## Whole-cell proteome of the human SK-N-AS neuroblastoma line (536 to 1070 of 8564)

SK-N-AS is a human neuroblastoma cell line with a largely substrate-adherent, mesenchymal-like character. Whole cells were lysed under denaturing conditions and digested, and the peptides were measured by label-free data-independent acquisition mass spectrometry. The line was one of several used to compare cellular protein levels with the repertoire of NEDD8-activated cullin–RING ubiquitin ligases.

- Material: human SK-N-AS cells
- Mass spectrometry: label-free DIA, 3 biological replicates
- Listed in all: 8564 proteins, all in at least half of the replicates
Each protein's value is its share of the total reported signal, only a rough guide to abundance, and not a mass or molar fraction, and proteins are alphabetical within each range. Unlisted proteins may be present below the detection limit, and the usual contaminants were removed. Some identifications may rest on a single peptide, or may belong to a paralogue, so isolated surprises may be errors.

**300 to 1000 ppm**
AIMP1 (Aminoacyl tRNA synthase complex-interacting multifunctional protein 1); ARF4 (ADP-ribosylation factor 4); ARL6IP5 (PRA1 family protein 3); ASPH (Aspartyl/asparaginyl beta-hydroxylase); ATP5F1C (ATP synthase F(1) complex subunit gamma, mitochondrial); BUB3 (Mitotic checkpoint protein BUB3); CD63 (CD63 antigen); CDH2 (Cadherin-2); CLNS1A (Methylosome subunit pICln); CMPK1 (UMP-CMP kinase); CS (Citrate synthase, mitochondrial); CSDE1 (Cold shock domain-containing protein E1).
CSNK2B (Casein kinase II subunit beta); DBI (Acyl-CoA-binding protein); DDX39A (ATP-dependent RNA helicase DDX39A); DDX42 (ATP-dependent RNA helicase DDX42); DEK (Protein DEK); DLST (Dihydrolipoyllysine-residue succinyltransferase component of 2-oxoglutarate dehydrogenase complex, mitochondrial); DNM1L (Dynamin-1-like protein); DPM1 (Dolichol-phosphate mannosyltransferase subunit 1); DSTN (Destrin); EIF2A (Eukaryotic translation initiation factor 2A); EIF2S2 (Eukaryotic translation initiation factor 2 subunit 2); EIF3I (Eukaryotic translation initiation factor 3 subunit I).
EIF4E (Eukaryotic translation initiation factor 4E); ELAVL1 (ELAV-like protein 1); FBL (rRNA 2'-O-methyltransferase fibrillarin); FDPS (Farnesyl pyrophosphate synthase); GLRX3 (Glutaredoxin-3); HARS2 (Histidine--tRNA ligase, mitochondrial); HDLBP (High density lipoprotein binding protein (Vigilin), isoform CRA_a); HMGB3 (High mobility group protein B3); HMGN3 (High mobility group nucleosome-binding domain-containing protein 3); IDI1 (Isopentenyl-diphosphate Delta-isomerase 1); MAGOH/MAGOHB (Protein mago nashi homolog); MSN (Moesin).
MTHFD1 (C-1-tetrahydrofolate synthase, cytoplasmic); NIBAN1 (Protein Niban 1); NOP2 (28S rRNA (cytosine(4447)-C(5))-methyltransferase); NUP93 (Nuclear pore complex protein Nup93); PABPC4 (Polyadenylate-binding protein 4); PARP1 (Poly [ADP-ribose] polymerase 1); PEA15 (Astrocytic phosphoprotein PEA-15); PHF6 (PHD finger protein 6); PITPNB (Phosphatidylinositol transfer protein beta isoform); PRPF19 (Pre-mRNA-processing factor 19); PSMD2 (26S proteasome non-ATPase regulatory subunit 2); PYGB (Glycogen phosphorylase, brain form).
RAB1B (Ras-related protein Rab-1B); RNH1 (Ribonuclease inhibitor); RNPEP (Aminopeptidase B); RPA3 (Replication protein A 14 kDa subunit); RPL32 (Large ribosomal subunit protein eL32); RPL34 (Large ribosomal subunit protein eL34); RPS26 (Small ribosomal subunit protein eS26); RPS27L (Ribosomal protein eS27-like); RSL1D1 (Ribosomal L1 domain-containing protein 1); SARNP (SAP domain-containing ribonucleoprotein); SARS1 (Serine--tRNA ligase, cytoplasmic); SCRN1 (Secernin-1).
SF3B3 (Splicing factor 3B subunit 3); SNRPB (Small nuclear ribonucleoprotein-associated proteins B and B'); SRP14 (Signal recognition particle 14 kDa protein); SRSF9 (Serine/arginine-rich splicing factor 9); TMED9 (Transmembrane emp24 domain-containing protein 9); TSN (Translin); TXNRD1 (Thioredoxin reductase 1, cytoplasmic); UBQLN1 (Ubiquilin-1); UBXN1 (UBX domain-containing protein 1); UQCRFS1 (Cytochrome b-c1 complex subunit Rieske, mitochondrial); VAV2 (Guanine nucleotide exchange factor VAV2); VPS11 (Vacuolar protein sorting-associated protein 11 homolog).
XRN2 (5'-3' exoribonuclease 2).

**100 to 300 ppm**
A0A1W2PNV4 (Actin-related protein 2/3 complex subunit 1A); AARS1 (Alanine--tRNA ligase, cytoplasmic); AARSD1 (Alanyl-tRNA editing protein Aarsd1); ABCF1 (ATP-binding cassette sub-family F member 1); ABHD15 (Protein ABHD15); ABRACL (Costars family protein ABRACL); ACO1 (Cytoplasmic aconitate hydratase); ACO2 (Aconitate hydratase, mitochondrial); ACP1 (Low molecular weight phosphotyrosine protein phosphatase); ACTR1A (Alpha-centractin); ACTR2 (Actin-related protein 2); ADAR (Double-stranded RNA-specific adenosine deaminase); ADK (Adenosine kinase); AGPS (Alkyldihydroxyacetonephosphate synthase, peroxisomal); AHNAK (Neuroblast differentiation-associated protein AHNAK); AK2 (Adenylate kinase 2, mitochondrial); AKR1B1 (Aldo-keto reductase family 1 member B1); ALCAM (CD166 antigen); ALDH18A1 (Delta-1-pyrroline-5-carboxylate synthase); ALDH2 (Aldehyde dehydrogenase, mitochondrial); ALDOC (Fructose-bisphosphate aldolase C); AMPD2 (AMP deaminase 2); ANKLE2 (Ankyrin repeat and LEM domain-containing protein 2).
ANXA13 (Annexin A13); ANXA7 (Annexin A7); AP2A2 (AP-2 complex subunit alpha-2); AP2B1 (AP-2 complex subunit beta); API5 (Apoptosis inhibitor 5); APRT (Adenine phosphoribosyltransferase); ARCN1 (Coatomer subunit delta); ARHGAP1 (Rho GTPase-activating protein 1); ARIH1 (E3 ubiquitin-protein ligase ARIH1); ARL3 (ADP-ribosylation factor-like protein 3); ARPC1B (Actin-related protein 2/3 complex subunit 1B); ARPC3 (Actin-related protein 2/3 complex subunit 3); ARPC4 (Actin-related protein 2/3 complex subunit 4); ARPC5 (Actin-related protein 2/3 complex subunit 5); ARPC5L (Actin-related protein 2/3 complex subunit 5-like protein); ARPP19 (cAMP-regulated phosphoprotein 19); ATAD3A (ATPase family AAA domain-containing protein 3A); ATP1B3 (Sodium/potassium-transporting ATPase subunit beta-3); ATP5ME (ATP synthase F(0) complex subunit e, mitochondrial); ATP5MF-PTCD1 (ATP5MF-PTCD1 readthrough); ATP5MG (ATP synthase F(0) complex subunit g, mitochondrial); ATP5PB (ATP synthase peripheral stalk subunit b, mitochondrial); ATP5PD (ATP synthase peripheral stalk subunit d, mitochondrial).
ATP6V1A (V-type proton ATPase catalytic subunit A); ATXN2L (Ataxin-2-like protein); BAG6 (Large proline-rich protein BAG6); BCAT1 (Branched-chain-amino-acid aminotransferase, cytosolic); BCCIP (BRCA2 and CDKN1A-interacting protein); BCL2L2 (Bcl-2-like protein 2); BCLAF1 (Bcl-2-associated transcription factor 1); BOP1 (Ribosome biogenesis protein BOP1); BPNT1 (3'(2'),5'-bisphosphate nucleotidase 1); BRAT1 (Integrator complex assembly factor BRAT1); BRIX1 (Ribosome biogenesis protein BRX1 homolog); BTF3L4 (Transcription factor BTF3 homolog 4); BZW1 (eIF5-mimic protein 2); CACYBP (Calcyclin-binding protein); CAPNS1 (Calpain small subunit 1); CAPRIN1 (Caprin-1); CARHSP1 (Calcium-regulated heat-stable protein 1); CARS1 (Cysteine--tRNA ligase, cytoplasmic); CBR1 (Carbonyl reductase [NADPH] 1); CCAR2 (Cell cycle and apoptosis regulator protein 2); CCDC47 (PAT complex subunit CCDC47); CCNB1 (G2/mitotic-specific cyclin-B1); CCT5 (T-complex protein 1 subunit epsilon).
CCT6A (T-complex protein 1 subunit zeta); CD59 (CD59 glycoprotein); CDK1 (Cyclin-dependent kinase 1); CDK5 (Cyclin-dependent kinase 5); CDV3 (Protein CDV3 homolog); CFL2 (Cofilin-2); CHCHD3 (MICOS complex subunit MIC19); CHD4 (DNA helicase); CHMP2A (Charged multivesicular body protein 2a); CHMP4B (Charged multivesicular body protein 4b); CIAPIN1 (Anamorsin); CKAP4 (Cytoskeleton-associated protein 4); CLIC4 (Chloride intracellular channel protein 4); CLINT1 (Clathrin interactor 1); CLPTM1 (Putative lipid scramblase CLPTM1); CNBP (CCHC-type zinc finger nucleic acid binding protein); CNN3 (Calponin-3); CNPY2 (Protein canopy homolog 2); COL17A1 (Collagen alpha-1(XVII) chain); COPA (Coatomer subunit alpha); COPB1 (Coatomer subunit beta); COPB2 (Coatomer subunit beta'); COPG1 (Coatomer subunit gamma-1).
CORO1B (Coronin-1B); CORO1C (Coronin-1C); COX4I1 (Cytochrome c oxidase subunit 4 isoform 1, mitochondrial); COX5A (Cytochrome c oxidase subunit 5A, mitochondrial); COX5B (Cytochrome c oxidase subunit 5B, mitochondrial); CPNE3 (Copine-3); CPSF6 (Cleavage and polyadenylation specificity factor subunit 6); CRYZ (Quinone oxidoreductase); CSNK2A1 (Casein kinase II subunit alpha); CSTB (Cystatin-B); CSTF2 (Cleavage stimulation factor subunit 2); CTBP1 (C-terminal-binding protein 1); CTNNB1 (Catenin beta-1); CTPS1 (CTP synthase 1); CTSB (Cathepsin B); CTTN (Src substrate cortactin); CUTA (Protein CutA); CYB5R3 (NADH-cytochrome b5 reductase 3); CYC1 (Cytochrome c1, heme protein, mitochondrial); CYFIP1 (Cytoplasmic FMR1-interacting protein 1); CYRIB (CYFIP-related Rac1 interactor B); CYTH4 (Cytohesin-4); DAZAP1 (DAZ-associated protein 1).
DBNL (Drebrin-like protein); DCTN2 (Dynactin subunit 2); DDOST (Dolichyl-diphosphooligosaccharide--protein glycosyltransferase 48 kDa subunit); DDX1 (ATP-dependent RNA helicase DDX1); DDX18 (ATP-dependent RNA helicase DDX18); DDX19A (ATP-dependent RNA helicase DDX19A); DDX6 (Probable ATP-dependent RNA helicase DDX6); DHX15 (ATP-dependent RNA helicase DHX15); DLD (Dihydrolipoyl dehydrogenase, mitochondrial); DNAAF5 (Dynein axonemal assembly factor 5); DNAJA2 (DnaJ homolog subfamily A member 2); DNAJB1 (DnaJ homolog subfamily B member 1); DNAJB11 (DnaJ homolog subfamily B member 11); DNAJC8 (DnaJ homolog subfamily C member 8); DNM2 (Dynamin-2); DPP9 (Dipeptidyl peptidase 9); DPY30 (Protein dpy-30 homolog); DSC2 (Desmocollin-2); DYNC1I2 (Cytoplasmic dynein 1 intermediate chain 2); DYNC1LI2 (Cytoplasmic dynein 1 light intermediate chain 2); DYNLRB1 (Dynein light chain roadblock-type 1); ECHS1 (Enoyl-CoA hydratase, mitochondrial); EDF1 (Endothelial differentiation-related factor 1).
EHD1 (EH domain-containing protein 1); EIF3D (Eukaryotic translation initiation factor 3 subunit D); EIF3H (Eukaryotic translation initiation factor 3 subunit H); EIF3K (Eukaryotic translation initiation factor 3 subunit K); EIF3L (Eukaryotic translation initiation factor 3 subunit L); EIF3M (Eukaryotic translation initiation factor 3 subunit M); EIF4A3 (Eukaryotic initiation factor 4A-III); EIF4G2 (Eukaryotic translation initiation factor 4 gamma 2); EIF5 (Eukaryotic translation initiation factor 5); EIF5B (Eukaryotic translation initiation factor 5B); EIF6 (Eukaryotic translation initiation factor 6); ELOC (Elongin-C); EMC1 (ER membrane protein complex subunit 1); EMD (Emerin); EMG1 (Ribosomal RNA small subunit methyltransferase NEP1); EMP3 (Epithelial membrane protein 3); ENAH (Protein enabled homolog); ENSA (Alpha-endosulfine); EPRS1 (Bifunctional glutamate/proline--tRNA ligase); ESD (S-formylglutathione hydrolase); EWSR1 (RNA-binding protein EWS); EZR (Ezrin); FABP5 (Fatty acid-binding protein 5).
FARSB (Phenylalanine--tRNA ligase beta subunit); FAU (40S ribosomal protein S30); FDFT1 (Squalene synthase); FERMT2 (Fermitin family homolog 2); FEZ2 (Fasciculation and elongation protein zeta-2); FH (Fumarate hydratase, mitochondrial); FKBP3 (Peptidyl-prolyl cis-trans isomerase FKBP3); FLNC (Filamin-C); FTSJ3 (pre-rRNA 2'-O-ribose RNA methyltransferase FTSJ3); FXR1 (RNA-binding protein FXR1); GAR1 (H/ACA ribonucleoprotein complex subunit 1); GFUS (GDP-L-fucose synthase); GLDC (Glycine dehydrogenase (decarboxylating), mitochondrial); GLUD1 (Glutamate dehydrogenase 1, mitochondrial); GMPS (GMP synthase [glutamine-hydrolyzing]); GNAI1 (Guanine nucleotide-binding protein G(i) subunit alpha-1); GNB1 (Guanine nucleotide-binding protein G(I)/G(S)/G(T) subunit beta-1); GNB2 (Guanine nucleotide-binding protein G(I)/G(S)/G(T) subunit beta-2); GOT1 (Aspartate aminotransferase, cytoplasmic); GRB2 (Growth factor receptor-bound protein 2); GSR (Glutathione reductase, mitochondrial); GSS (Glutathione synthetase); GSTK1 (Glutathione S-transferase kappa 1).
GTF2I (General transcription factor II-I); GTPBP4 (GTP-binding protein 4); H3C15 (Histone H3.2); HADHA (Trifunctional enzyme subunit alpha, mitochondrial); HARS1 (Histidine--tRNA ligase, cytoplasmic); HDAC2 (Histone deacetylase 2); HK2 (Hexokinase-2); HMGCS1 (Hydroxymethylglutaryl-CoA synthase, cytoplasmic); HMGN1 (Non-histone chromosomal protein HMG-14); HPRT1 (Hypoxanthine-guanine phosphoribosyltransferase); HSD17B4 (Peroxisomal multifunctional enzyme type 2); HSP90AB4P (Putative heat shock protein HSP 90-beta 4); HYPK (Huntingtin-interacting protein K); IARS1 (Isoleucine--tRNA ligase, cytoplasmic); IARS2 (Isoleucine--tRNA ligase, mitochondrial); IL13RA2 (Interleukin-13 receptor subunit alpha-2); IMMT (MICOS complex subunit MIC60); IMPDH1 (Inosine-5'-monophosphate dehydrogenase 1); IPO4 (Importin-4); IPO9 (Importin-9); IQGAP1 (Ras GTPase-activating-like protein IQGAP1); KANK2 (KN motif and ankyrin repeat domain-containing protein 2); KARS1 (Lysine--tRNA ligase).
KCTD12 (BTB/POZ domain-containing protein KCTD12); KIF5C (Kinesin heavy chain isoform 5C); KLC1 (Kinesin light chain 1); L3MBTL2 (Lethal(3)malignant brain tumor-like protein 2); LAMP1 (Lysosome-associated membrane glycoprotein 1); LARP1 (La-related protein 1); LARS1 (Leucine--tRNA ligase, cytoplasmic); LASP1 (LIM and SH3 domain protein 1); LGALS3 (Galectin-3); LGALS3BP (Galectin-3-binding protein); LGALS9 (Galectin-9); LMAN1 (Protein ERGIC-53); LRPAP1 (Alpha-2-macroglobulin receptor-associated protein); LRRC47 (Leucine-rich repeat-containing protein 47); LSM1 (U6 snRNA-associated Sm-like protein LSm1); LSM6 (U6 snRNA-associated Sm-like protein LSm6); LTA4H (Leukotriene A-4 hydrolase); LUC7L2 (Putative RNA-binding protein Luc7-like 2); LYPLA1 (Acyl-protein thioesterase 1); LYPLA2 (Acyl-protein thioesterase 2); MAN2C1 (Alpha-mannosidase 2C1); MAP1B (Microtubule-associated protein 1B); MAP2K1 (Dual specificity mitogen-activated protein kinase kinase 1).
MAP4 (Microtubule-associated protein); MAPK1 (Mitogen-activated protein kinase 1); MAPRE1 (Microtubule-associated protein RP/EB family member 1); MARCKSL1 (MARCKS-related protein); MCM2 (DNA replication licensing factor MCM2); MCM3 (DNA replication licensing factor MCM3); MCM4 (DNA replication licensing factor MCM4); MCM6 (DNA replication licensing factor MCM6); MCM7 (DNA replication licensing factor MCM7); METAP1 (Methionine aminopeptidase 1); MRPL12 (Large ribosomal subunit protein bL12m); MRPL20 (Large ribosomal subunit protein bL20m); MRTO4 (mRNA turnover protein 4 homolog); MSI2 (RNA-binding protein Musashi homolog 2); MTA2 (Metastasis-associated protein MTA2); MTCH2 (Mitochondrial carrier homolog 2); MVP (Major vault protein); MYG1 (MYG1 exonuclease); MYH10 (Myosin-10); MYL12B (Myosin regulatory light chain 12B); NAA15 (N-alpha-acetyltransferase 15, NatA auxiliary subunit); NAA50 (N-alpha-acetyltransferase 50); NADK2 (NAD kinase 2, mitochondrial).
NAPA (Alpha-soluble NSF attachment protein); NAXE (NAD(P)H-hydrate epimerase); NCAPG (Condensin complex subunit 3); NDUFS3 (NADH dehydrogenase [ubiquinone] iron-sulfur protein 3, mitochondrial); NECAP2 (Adaptin ear-binding coat-associated protein 2); NEDD8 (Ubiquitin-like protein NEDD8); NFS1 (Cysteine desulfurase); NPLOC4 (Nuclear protein localization protein 4 homolog); NPM3 (Nucleoplasmin-3); NRDC (Nardilysin); NSFL1C (NSFL1 cofactor p47); NSUN2 (RNA cytosine C(5)-methyltransferase NSUN2); NT5E (5'-nucleotidase); NUDT21 (Cleavage and polyadenylation specificity factor subunit 5); NUTF2 (Nuclear transport factor 2); OLA1 (Obg-like ATPase 1); PAFAH1B2 (Platelet-activating factor acetylhydrolase IB subunit alpha2); PAK2 (Serine/threonine-protein kinase PAK 2); PAPSS1 (Bifunctional 3'-phosphoadenosine 5'-phosphosulfate synthase 1); PCK2 (Phosphoenolpyruvate carboxykinase [GTP], mitochondrial); PCNP (PEST proteolytic signal-containing nuclear protein); PDCD10 (Programmed cell death protein 10); PDCD5 (Programmed cell death protein 5).
PDCD6 (Programmed cell death protein 6); PDLIM5 (PDZ and LIM domain protein 5); PFAS (Phosphoribosylformylglycinamidine synthase); PFDN1 (Prefoldin subunit 1); PFDN2 (Prefoldin subunit 2); PFDN5 (Prefoldin subunit 5); PFKM (ATP-dependent 6-phosphofructokinase, muscle type); PIH1D1 (PIH1 domain-containing protein 1); PIN1 (Peptidyl-prolyl cis-trans isomerase NIMA-interacting 1); PKN1 (Serine/threonine-protein kinase N1); PLPBP (Pyridoxal phosphate homeostasis protein); PLXNA2 (Plexin-A2); PMM2 (Phosphomannomutase 2); PMPCB (Mitochondrial-processing peptidase subunit beta); PNP (Purine nucleoside phosphorylase); POLE (DNA polymerase epsilon catalytic subunit A); POLL (DNA polymerase lambda); POLR1G (DNA-directed RNA polymerase I subunit RPA34); POTEJ (POTE ankyrin domain family member J); PPA2 (Inorganic pyrophosphatase 2, mitochondrial); PPIAL4C (Peptidyl-prolyl cis-trans isomerase A-like 4C); PPID (Peptidyl-prolyl cis-trans isomerase D); PPIL1 (Peptidyl-prolyl cis-trans isomerase-like 1).
PPM1G (Protein phosphatase 1G); PPP1CB (Serine/threonine-protein phosphatase PP1-beta catalytic subunit); PPP1R21 (Protein phosphatase 1 regulatory subunit 21); PPP1R9B (Neurabin-2); PPP3CA (Protein phosphatase 3 catalytic subunit alpha); PPP3R1 (Calcineurin subunit B type 1); PRMT5 (Protein arginine N-methyltransferase 5); PRRC2C (Protein PRRC2C); PSMA1 (Proteasome subunit alpha type-1); PSMA2 (Proteasome subunit alpha type-2); PSMB2 (Proteasome subunit beta type-2); PSMB5 (Proteasome subunit beta type-5); PSMB7 (Proteasome subunit beta type-7); PSMC3 (26S proteasome regulatory subunit 6A); PSMC4 (26S proteasome regulatory subunit 6B); PSMC6 (26S proteasome regulatory subunit 10B); PSMD1 (26S proteasome non-ATPase regulatory subunit 1); PSMD3 (26S proteasome non-ATPase regulatory subunit 3); PSMD8 (26S proteasome non-ATPase regulatory subunit 8); PSMD9 (26S proteasome non-ATPase regulatory subunit 9); PSME3 (Proteasome activator complex subunit 3); PSMF1 (Proteasome inhibitor PI31 subunit); PTMS (Parathymosin).
PTPN11 (Tyrosine-protein phosphatase non-receptor type 11); QARS1 (Glutamine--tRNA ligase); RAB10 (Ras-related protein Rab-10); RAB14 (Ras-related protein Rab-14); RAC2 (Ras-related C3 botulinum toxin substrate 2); RAD23A (UV excision repair protein RAD23 homolog A); RAD23B (UV excision repair protein RAD23 homolog B); RALY (RNA-binding protein Raly); RBBP4 (Histone-binding protein RBBP4); RBM14 (RNA-binding protein 14); RBM39 (RNA-binding protein 39); RBM4 (RNA-binding protein 4); RBM8A (RNA-binding protein 8A); RCN1 (Reticulocalbin-1); RECQL5 (ATP-dependent DNA helicase Q5); REEP3 (Receptor expression-enhancing protein 3); RIC1 (Guanine nucleotide exchange factor subunit RIC1); RMDN1 (Regulator of microtubule dynamics protein 1); RNPEPL1 (Aminopeptidase RNPEPL1); RPL36 (Large ribosomal subunit protein eL36); RPL36A (Large ribosomal subunit protein eL42); RPN2 (Dolichyl-diphosphooligosaccharide--protein glycosyltransferase subunit 2); RPS15 (Small ribosomal subunit protein uS19).
RTCB (RNA-splicing ligase RtcB homolog); RTN3 (Reticulon-3); SAE1 (SUMO-activating enzyme subunit 1); SAFB (Scaffold attachment factor B1); SAR1B (Small COPII coat GTPase SAR1B); SCP2 (Sterol carrier protein 2); SDHA (Succinate dehydrogenase [ubiquinone] flavoprotein subunit, mitochondrial); SDHB (Succinate dehydrogenase [ubiquinone] iron-sulfur subunit, mitochondrial); SEC11A (Signal peptidase complex catalytic subunit SEC11A); SEC23B (Protein transport protein Sec23B); SEC24A (Protein transport protein Sec24A); SEC24C (Protein transport protein Sec24C); SEC24D (Protein transport protein Sec24D); SEC31A (Protein transport protein Sec31A); SEC61G (Protein transport protein Sec61 subunit gamma); SEPTIN11 (Septin-11); SEPTIN8 (Septin-8); SF3A1 (Splicing factor 3A subunit 1); SF3B1 (Splicing factor 3B subunit 1); SF3B4 (Splicing factor 3B subunit 4); SF3B6 (Splicing factor 3B subunit 6); SFN (14-3-3 protein sigma); SGTA (Small glutamine-rich tetratricopeptide repeat-containing protein alpha).
SH3GL1 (Endophilin-A2); SH3GLB1 (Endophilin-B1); SHMT2 (Serine hydroxymethyltransferase, mitochondrial); SLC1A5 (Neutral amino acid transporter B(0)); SLC25A24 (Mitochondrial adenyl nucleotide antiporter SLC25A24); SLC25A4 (ADP/ATP translocase 1); SLC3A2 (4F2 cell-surface antigen heavy chain); SMC2 (Structural maintenance of chromosomes protein 2); SMS (Spermine synthase); SNAP23 (Synaptosomal-associated protein 23); SNRNP200 (U5 small nuclear ribonucleoprotein 200 kDa helicase); SNRNP70 (U1 small nuclear ribonucleoprotein 70 kDa); SNRPC (U1 small nuclear ribonucleoprotein C); SNRPD3 (Small nuclear ribonucleoprotein Sm D3); SNX3 (Sorting nexin-3); SORD (Sorbitol dehydrogenase); SPCS3 (Signal peptidase complex subunit 3); SRI (Sorcin); SRP54 (Signal recognition particle subunit SRP54); SRP68 (Signal recognition particle subunit SRP68); SRRM2 (Serine/arginine repetitive matrix protein 2); SRRT (Serrate RNA effector molecule homolog); SRSF10 (Serine/arginine-rich splicing factor 10).
ST13 (Hsc70-interacting protein); STRAP (Serine-threonine kinase receptor-associated protein); STRN4 (Striatin-4); STT3A (Dolichyl-diphosphooligosaccharide--protein glycosyltransferase subunit STT3A); STUB1 (E3 ubiquitin-protein ligase CHIP); SUB1 (Activated RNA polymerase II transcriptional coactivator p15); SUGT1 (Protein SGT1 homolog); SUMO2 (Small ubiquitin-related modifier 2); SYNM (Synemin); SYPL1 (Synaptophysin-like protein 1); TALDO1 (Transaldolase); TARDBP (TAR DNA-binding protein 43); TARS1 (Threonine--tRNA ligase 1, cytoplasmic); TBCD (Tubulin-specific chaperone D); TCEA1 (Transcription elongation factor A protein 1); TCOF1 (Treacle protein); TCP1 (T-complex protein 1 subunit alpha); TFG (Protein TFG); TIAL1 (Nucleolysin TIAR); TJP2 (Tight junction protein 2); TLN2 (Talin-2); TM9SF2 (Transmembrane 9 superfamily member 2); TMA7 (Translation machinery-associated protein 7).
TMED10 (Transmembrane emp24 domain-containing protein 10); TMEM104 (Transmembrane protein 104); TMEM109 (Voltage-gated monoatomic cation channel TMEM109); TMEM120A (Transmembrane protein 120A); TMEM43 (Transmembrane protein 43); TMSB4X (Thymosin beta-4); TMX3 (Protein disulfide-isomerase TMX3); TOMM40 (Mitochondrial import receptor subunit TOM40 homolog); TOMM70 (Mitochondrial import receptor subunit TOM70); TPR (Nucleoprotein TPR); TRA2A (Transformer-2 protein homolog alpha); TRAP1 (Heat shock protein 75 kDa, mitochondrial); TRIM25 (E3 ubiquitin/ISG15 ligase TRIM25); TRMT112 (Multifunctional methyltransferase subunit TRM112-like protein); TUBA1C (Tubulin alpha-1C chain); TUBB2A (Tubulin beta-2A chain); TUBB8 (Tubulin beta-8 chain); TYMS (Thymidylate synthase); U2AF1 (Splicing factor U2AF 35 kDa subunit); U2SURP (U2 snRNP-associated SURP motif-containing protein); UBA1 (Ubiquitin-like modifier-activating enzyme 1); UBA2 (SUMO-activating enzyme subunit 2); UBAP2L (Ubiquitin-associated protein 2-like).
UBE2D2 (Ubiquitin-conjugating enzyme E2 D2); UBE2K (Ubiquitin-conjugating enzyme E2 K); UBE2V2 (Ubiquitin-conjugating enzyme E2 variant 2); UCHL5 (Ubiquitin carboxyl-terminal hydrolase isozyme L5); UFD1 (Ubiquitin recognition factor in ER-associated degradation protein 1); UGDH (UDP-glucose 6-dehydrogenase); UGGT1 (UDP-glucose:glycoprotein glucosyltransferase 1); UPF1 (Regulator of nonsense transcripts 1); UQCRC1 (Cytochrome b-c1 complex subunit 1, mitochondrial); UQCRC2 (Cytochrome b-c1 complex subunit 2, mitochondrial); USO1 (General vesicular transport factor p115); USP14 (Ubiquitin carboxyl-terminal hydrolase 14); VARS1 (Valine--tRNA ligase); VBP1 (Prefoldin subunit 3); VCAN (Versican core protein); VDAC3 (Non-selective voltage-gated ion channel VDAC3); VPS18 (Vacuolar protein sorting-associated protein 18 homolog); VPS4B (Vacuolar protein sorting-associated protein 4B); WARS1 (Tryptophan--tRNA ligase, cytoplasmic); WBP11 (WW domain-binding protein 11); WDR1 (WD repeat-containing protein 1); WDR5 (WD repeat-containing protein 5); XPO1 (Exportin-1).
YWHAH (14-3-3 protein eta); ZNF207 (BUB3-interacting and GLEBS motif-containing protein ZNF207).